== Oryza sativa Eukaryotic translation initiation factor 3 subunit F (Os05g0104800) ==

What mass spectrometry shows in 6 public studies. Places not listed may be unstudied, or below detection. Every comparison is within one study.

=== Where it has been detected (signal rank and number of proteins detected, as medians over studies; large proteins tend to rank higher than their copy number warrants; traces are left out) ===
- seed | no. 620 of 6000 (1 study)
- cultured cells | no. 400 of 1900 (1 study)
- shoot (Oryza sativa with Rhizoctonia solani) | no. 810 of 4300 (1 study)
- shoot | no. 850 of 4300 (1 study)
- leaf | no. 1200 of 7700 (4 studies, 770 to 5400)

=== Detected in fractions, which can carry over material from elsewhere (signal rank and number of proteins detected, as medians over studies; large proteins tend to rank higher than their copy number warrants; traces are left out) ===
- shoot, extracellular vesicles | no. 1100 of 3900 (1 study)
- shoot, extracellular vesicles (Oryza sativa with Rhizoctonia solani) | no. 990 of 3300 (1 study)

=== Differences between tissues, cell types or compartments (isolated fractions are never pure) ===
- seed vs leaf, in Oryza sativa: 1.5-fold higher (n=3)